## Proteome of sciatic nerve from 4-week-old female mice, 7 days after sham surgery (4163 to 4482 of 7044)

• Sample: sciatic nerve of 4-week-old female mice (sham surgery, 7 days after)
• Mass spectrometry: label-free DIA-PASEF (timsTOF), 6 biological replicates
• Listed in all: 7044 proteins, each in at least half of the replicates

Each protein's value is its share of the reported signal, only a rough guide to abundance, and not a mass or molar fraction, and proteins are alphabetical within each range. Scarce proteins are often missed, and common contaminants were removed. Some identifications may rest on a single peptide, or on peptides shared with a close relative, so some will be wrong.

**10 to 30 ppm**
• Abcb10 ATP-binding cassette sub-family B member 10, mitochondrial
• Abcd2 ATP-binding cassette sub-family D member 2
• Abhd11 sn-1-specific diacylglycerol lipase ABHD11
• Abhd5 1-acylglycerol-3-phosphate O-acyltransferase ABHD5
• Ablim2 Actin-binding LIM protein 2
• Abtb2 Ankyrin repeat and BTB/POZ domain-containing protein 2
• Acad11 Acyl-CoA dehydrogenase family member 11
• Acp2 Lysosomal acid phosphatase
• Acsl5 Long-chain-fatty-acid--CoA ligase 5
• Acss1 Acetyl-coenzyme A synthetase 2-like, mitochondrial
• Adam11 Disintegrin and metalloproteinase domain-containing protein 11
• Adamtsl4 ADAMTS-like protein 4
• Adck1 AarF domain-containing protein kinase 1
• Adgre5 Adhesion G protein-coupled receptor E5
• Agfg2 Arf-GAP domain and FG repeat-containing protein 2
• Ahctf1 Protein ELYS
• Aif1 Allograft inflammatory factor 1
• Akap10 A-kinase anchor protein 10, mitochondrial
• Akap13 A-kinase anchor protein 13
• Akap9 A-kinase anchor protein 9
• Aktip AKT-interacting protein
• Alox5 Polyunsaturated fatty acid 5-lipoxygenase
• Anapc5 Anaphase-promoting complex subunit 5
• Ankmy2 Ankyrin repeat and MYND domain-containing protein 2
• Ankrd13a Ankyrin repeat domain-containing protein 13A
• Aqr RNA helicase aquarius
• Arfip2 Arfaptin-2
• Arhgap44 Rho GTPase-activating protein 44
• Arl5a ADP-ribosylation factor-like protein 5A
• Armcx3 Armadillo repeat-containing X-linked protein 3
• Arrb2 Beta-arrestin-2
• Art4 Ecto-ADP-ribosyltransferase 4
• Arxes1/Arxes2 Adipocyte-related X-chromosome expressed sequence 1
• Ash2l Set1/Ash2 histone methyltransferase complex subunit ASH2
• Atg16l1 Autophagy-related protein 16-1
• Babam2 BRISC and BRCA1-A complex member 2
• Bche Cholinesterase
• Bdh2 Dehydrogenase/reductase SDR family member 6
• Bid BH3-interacting domain death agonist
• C1ra/C1rb Complement C1r-A subcomponent
• C2 Complement C2
• C5ar1 C5a anaphylatoxin chemotactic receptor 1
• Ca5b Carbonic anhydrase 5B, mitochondrial
• Camsap1 Calmodulin-regulated spectrin-associated protein 1
• Cap2 Adenylyl cyclase-associated protein 2
• Casp6 Caspase-6
• Ccdc50 Coiled-coil domain-containing protein 50
• Cd48 CD48 antigen
• Cd99 CD99 antigen
• Cdc73 Parafibromin
• Cdh11 Cadherin-11
• Cdkn2aip CDKN2A-interacting protein
• Cert1 Ceramide transfer protein
• Chkb Choline/ethanolamine kinase
• Clpb Mitochondrial disaggregase
• Cog2 Conserved oligomeric Golgi complex subunit 2
• Commd10 COMM domain-containing protein 10
• Commd9 COMM domain-containing protein 9
• Cox7a1 Cytochrome c oxidase subunit 7A1, mitochondrial
• Cpsf3 Cleavage and polyadenylation specificity factor subunit 3
• Creb1 Cyclic AMP-responsive element-binding protein 1
• Crppa D-ribitol-5-phosphate cytidylyltransferase
• Cstf3 Cleavage stimulation factor subunit 3
• Cyp2d11 Cytochrome P450 2D11
• Cyp2d26 Cytochrome P450 2D26
• Dapk3 Death-associated protein kinase 3
• Ddhd1 Phospholipase DDHD1
• Dhx29 ATP-dependent RNA helicase DHX29
• Dlg4 Disks large homolog 4
• Dnajc1 DnaJ homolog subfamily C member 1
• Dnajc24 DnaJ homolog subfamily C member 24
• Dnase2 Deoxyribonuclease-2-alpha
• Dock6 Dedicator of cytokinesis protein 6
• Dok1 Docking protein 1
• Dph2 2-(3-amino-3-carboxypropyl)histidine synthase subunit 2
• Dvl3 Segment polarity protein dishevelled homolog DVL-3
• Edil3 EGF-like repeat and discoidin I-like domain-containing protein 3
• Egfl8 Epidermal growth factor-like protein 8
• Ei24 Etoposide-induced protein 2.4
• Elp4 Elongator complex protein 4
• Emc10 ER membrane protein complex subunit 10
• Endog Endonuclease G, mitochondrial
• Enpp3 Ectonucleotide pyrophosphatase/phosphodiesterase family member 3
• Entpd3 Ectonucleoside triphosphate diphosphohydrolase 3
• Epha2 Ephrin type-A receptor 2
• Epn3 Epsin-3
• Evc2 Limbin
• Fadd FAS-associated death domain protein
• Fcgr1 High affinity immunoglobulin gamma Fc receptor I
• Fibp Acidic fibroblast growth factor intracellular-binding protein
• Fuca1 Tissue alpha-L-fucosidase
• Fzd2/Fzd7 Frizzled-2
• Ganc Neutral alpha-glucosidase C
• Gatad2b Transcriptional repressor p66-beta
• Ghdc GH3 domain-containing protein
• Gm10881
• Gng3 Guanine nucleotide-binding protein G(I)/G(S)/G(O) subunit gamma-3
• Golga2 Golgin subfamily A member 2
• Gosr1 Golgi SNAP receptor complex member 1
• Gpat3 Glycerol-3-phosphate acyltransferase 3
• Gpt2 Alanine aminotransferase 2
• Grb10 Growth factor receptor-bound protein 10
• Gstt2 Glutathione S-transferase theta-2
• Gucy1b1 Guanylate cyclase soluble subunit beta-1
• H2-DMb1 Class II histocompatibility antigen, M beta 1 chain
• H2-Eb1
• Hacl1 2-hydroxyacyl-CoA lyase 1
• Hdac2 Histone deacetylase 2
• Hdhd3 Haloacid dehalogenase-like hydrolase domain-containing protein 3
• Hgfac Hepatocyte growth factor activator serine protease
• Hmcn2 Hemicentin-2
• Hmgn5 High mobility group nucleosome-binding domain-containing protein 5
• Hspa13 Heat shock 70 kDa protein 13
• Hspa14 Heat shock 70 kDa protein 14
• Hycc1 Hyccin
• Hykk Hydroxylysine kinase
• Igfals Insulin-like growth factor-binding protein complex acid labile subunit
• Ik Protein Red
• Il16 Pro-interleukin-16
• Inpp5f Phosphatidylinositide phosphatase SAC2
• Inppl1 Phosphatidylinositol 3,4,5-trisphosphate 5-phosphatase 2
• Itm2c Integral membrane protein 2C
• Itsn2 Intersectin-2
• Kct2 Keratinocyte-associated transmembrane protein 2
• Khk Ketohexokinase
• Kif1b Kinesin-like protein KIF1B
• Lgi2 Leucine-rich repeat LGI family member 2
• Lhfpl6 LHFPL tetraspan subfamily member 6 protein
• Lig3 DNA ligase 3
• Limd2 LIM domain-containing protein 2
• Limk1 LIM domain kinase 1
• Lims2 LIM and senescent cell antigen-like-containing domain protein 2
• Lman2l VIP36-like protein
• Loxl2 Lysyl oxidase homolog 2
• Lrrc75a Leucine-rich repeat-containing protein 75A
• Lrrfip2 Leucine-rich repeat flightless-interacting protein 2
• Man1b1 Endoplasmic reticulum mannosyl-oligosaccharide 1,2-alpha-mannosidase
• Man2b2 Epididymis-specific alpha-mannosidase
• Marchf5 E3 ubiquitin-protein ligase MARCHF5
• Mast1/Mast2 Microtubule-associated serine/threonine-protein kinase 1
• Mcm5 DNA replication licensing factor MCM5
• Mcm7 DNA replication licensing factor MCM7
• Mfap1a/Mfap1b Microfibrillar-associated protein 1A
• Mfn1 Mitofusin-1
• Mia2 Melanoma inhibitory activity protein 2
• Micall2 MICAL-like protein 2
• Mkln1 Muskelin
• Mrpl16 Large ribosomal subunit protein uL16m
• Mrpl28 Large ribosomal subunit protein bL28m
• Mrpl37 Large ribosomal subunit protein mL37
• Mrpl38 Large ribosomal subunit protein mL38
• Mrpl41 Large ribosomal subunit protein mL41
• Mrps9 Small ribosomal subunit protein uS9m
• Msrb3 Methionine-R-sulfoxide reductase B3, mitochondrial
• Mta3 Metastasis-associated protein MTA3
• Mvb12a Multivesicular body subunit 12A
• Myo1f Unconventional myosin-If
• Naa20 N-alpha-acetyltransferase 20
• Naa35 N-alpha-acetyltransferase 35, NatC auxiliary subunit
• Nadk2 NAD kinase 2, mitochondrial
• Nanp N-acylneuraminate-9-phosphatase
• Nckap1l Nck-associated protein 1-like
• Nckipsd NCK-interacting protein with SH3 domain
• Ndel1 Nuclear distribution protein nudE-like 1
• Nipa1 Magnesium transporter NIPA1
• Nrip2 Nuclear receptor-interacting protein 2
• Nrp1 Neuropilin-1
• Nsun6 tRNA (cytosine(72)-C(5))-methyltransferase NSUN6
• Nubp2 Cytosolic Fe-S cluster assembly factor NUBP2
• Nudcd3 NudC domain-containing protein 3
• Nudt6 Nucleoside diphosphate-linked moiety X motif 6
• Nup88 Nuclear pore complex protein Nup88
• Oas1a 2'-5'-oligoadenylate synthase 1A
• Oasl1 2'-5'-oligoadenylate synthase-like protein 1
• Ocrl Inositol polyphosphate 5-phosphatase OCRL
• Odr4 Protein odr-4 homolog
• Optn Optineurin
• Oscp1 Protein OSCP1
• Oxsm 3-oxoacyl-[acyl-carrier-protein] synthase, mitochondrial
• P3h3 Prolyl 3-hydroxylase 3
• Papln Papilin
• Parvb Beta-parvin
• Pdcl Phosducin-like protein
• Pde12 2',5'-phosphodiesterase 12
• Pdxp Chronophin
• Pdzd8 PDZ domain-containing protein 8
• PEDS1
• Pex11b Peroxisomal membrane protein 11B
• Pgs1 CDP-diacylglycerol--glycerol-3-phosphate 3-phosphatidyltransferase, mitochondrial
• Pigk GPI-anchor transamidase
• Pla2g15 Lysosomal phospholipase A and acyltransferase
• Plcg1 1-phosphatidylinositol 4,5-bisphosphate phosphodiesterase gamma-1
• Pld1 Phospholipase D1
• Plscr1 Phospholipid scramblase 1
• Plscr4 Phospholipid scramblase 4
• Plxdc1 Plexin domain-containing protein 1
• Pomgnt2 Protein O-linked-mannose beta-1,4-N-acetylglucosaminyltransferase 2
• Ppef1 Serine/threonine-protein phosphatase with EF-hands 1
• Ppie Peptidyl-prolyl cis-trans isomerase E
• Ppm1h Protein phosphatase 1H
• Ppox Protoporphyrinogen oxidase
• Pqbp1 Polyglutamine-binding protein 1
• Prkci Protein kinase C iota type
• Prpf31 U4/U6 small nuclear ribonucleoprotein Prp31
• Prpf40a Pre-mRNA-processing factor 40 homolog A
• Psmg1 Proteasome assembly chaperone 1
• Ptp4a2 Protein tyrosine phosphatase type IVA 2
• Ptprs Receptor-type tyrosine-protein phosphatase S
• Qrich1 Transcriptional regulator QRICH1
• Rabep2 Rab GTPase-binding effector protein 2
• Rac3 Ras-related C3 botulinum toxin substrate 3
• Radil Ras-associating and dilute domain-containing protein
• Ralgapb Ral GTPase-activating protein subunit beta
• Ranbp9 Ran-binding protein 9
• Rasip1 Ras-interacting protein 1
• Rassf4 Ras association domain-containing protein 4
• Rbm22 Pre-mRNA-splicing factor RBM22
• Rbm26 RNA-binding protein 26
• Rbpj Recombining binding protein suppressor of hairless
• Rbsn Rabenosyn-5
• Reep2 Receptor expression-enhancing protein 2
• Retn Resistin
• Retreg3 Reticulophagy regulator 3
• Rfc4 Replication factor C subunit 4
• Rft1 Man(5)GlcNAc(2)-PP-dolichol translocation protein RFT1
• Rftn1 Raftlin
• Rgp1 RAB6A-GEF complex partner protein 2
• Rhbdf1 Inactive rhomboid protein 1
• Ripk3 Receptor-interacting serine/threonine-protein kinase 3
• Rnf170 E3 ubiquitin-protein ligase RNF170
• Rnmt mRNA cap guanine-N(7) methyltransferase
• Rpa2 Replication protein A 32 kDa subunit
• Rpe Ribulose-phosphate 3-epimerase
• Rps19bp1 Active regulator of SIRT1
• Rps6ka4 Ribosomal protein S6 kinase alpha-4
• Rrs1 Ribosome biogenesis regulatory protein homolog
• Scin Scinderin
• Sco2 Protein SCO2 homolog, mitochondrial
• Sdf2l1 Stromal cell-derived factor 2-like protein 1
• Selenos Selenoprotein S
• Septin4 Septin-4
• Sh3d19 SH3 domain-containing protein 19
• Sipa1l2 Signal-induced proliferation-associated 1-like protein 2
• Slc22a3 Solute carrier family 22 member 3
• Slc35f6 Solute carrier family 35 member F6
• Slfn5 Schlafen family member 5
• Smad2/Smad3 Mothers against decapentaplegic homolog 2
• Smad4 Mothers against decapentaplegic homolog 4
• Smarca4 SWI/SNF-related matrix-associated actin-dependent regulator of chromatin subfamily A member 4
• Smco3 Single-pass membrane and coiled-coil domain-containing protein 3
• Smyd5 Protein-lysine N-trimethyltransferase SMYD5
• Snapin SNARE-associated protein Snapin
• Snph Syntaphilin
• Snx15 Sorting nexin-15
• Spats2l SPATS2-like protein
• Specc1l Cytospin-A
• Spg7 Mitochondrial inner membrane m-AAA protease component paraplegin
• Sphk2 Sphingosine kinase 2
• Spock2 Testican-2
• Spryd7 SPRY domain-containing protein 7
• Stag1 Cohesin subunit SA-1
• Stau1 Double-stranded RNA-binding protein Staufen homolog 1
• Stbd1 Starch-binding domain-containing protein 1
• Stx18 Syntaxin-18
• Stx1a Syntaxin-1A
• Stx5 Syntaxin-5
• Sumf1 Formylglycine-generating enzyme
• Sumf2 Inactive C-alpha-formylglycine-generating enzyme 2
• Supt4h1a/Supt4h1b Transcription elongation factor SPT4-A
• Svep1 Sushi, von Willebrand factor type A, EGF and pentraxin domain-containing protein 1
• Sync Syncoilin
• Tango2 Transport and Golgi organization 2 homolog
• Tars2 Threonine--tRNA ligase, mitochondrial
• Tbce Tubulin-specific chaperone E
• Tbcel Tubulin-specific chaperone cofactor E-like protein
• Tbl1x/Tbl1xr1 F-box-like/WD repeat-containing protein TBL1X
• Tecpr1 Tectonin beta-propeller repeat-containing protein 1
• Thoc1 THO complex subunit 1
• Thoc2 THO complex subunit 2
• Tmem254 Transmembrane protein 254
• Tmem63a Mechanosensitive cation channel TMEM63A
• Tmem63b Mechanosensitive cation channel TMEM63B
• Tmf1 TATA element modulatory factor
• Tnfaip8 Tumor necrosis factor alpha-induced protein 8
• Tns2 Tensin-2
• Tor3a Torsin-3A
• Tp53rkb EKC/KEOPS complex subunit Tp53rkb
• Trappc1 Trafficking protein particle complex subunit 1
• Trio Triple functional domain protein
• Trpv2 Transient receptor potential cation channel subfamily V member 2
• Tsc2 Tuberin
• Tspan14 Tetraspanin-14
• Ttc5 Tetratricopeptide repeat protein 5
• Tubg1/Tubg2 Tubulin gamma-1 chain
• Tubgcp2 Gamma-tubulin complex component 2
• Txnl4a Thioredoxin-like protein 4A
• Ubac2 Ubiquitin-associated domain-containing protein 2
• Ube2j1 Ubiquitin-conjugating enzyme E2 J1
• Ubr1 E3 ubiquitin-protein ligase UBR1
• Ubtd1/Ubtd2 Ubiquitin domain-containing protein 1
• Unk RING finger protein unkempt homolog
• Uprt Uracil phosphoribosyltransferase homolog
• Uqcc1 Ubiquinol-cytochrome c reductase complex assembly factor 1
• Vamp4 Vesicle-associated membrane protein 4
• Vcam1 Vascular cell adhesion protein 1
• Vps35l VPS35 endosomal protein-sorting factor-like
• Vti1a Vesicle transport through interaction with t-SNAREs homolog 1A
• Washc1 WASH complex subunit 1
• Wdr54 WD repeat-containing protein 54
• Wdr6 tRNA (34-2'-O)-methyltransferase regulator WDR6
• Wwox WW domain-containing oxidoreductase
• Wwp2 NEDD4-like E3 ubiquitin-protein ligase WWP2
• Xpot Exportin-T
• Xrcc5 X-ray repair cross-complementing protein 5
• Xrn1 5'-3' exoribonuclease 1
• Xrn2 5'-3' exoribonuclease 2
• Zc3hav1 Zinc finger CCCH-type antiviral protein 1
• Zdhhc17 Palmitoyltransferase ZDHHC17
• Zfpl1 Zinc finger protein-like 1
• Zranb2 Zinc finger Ran-binding domain-containing protein 2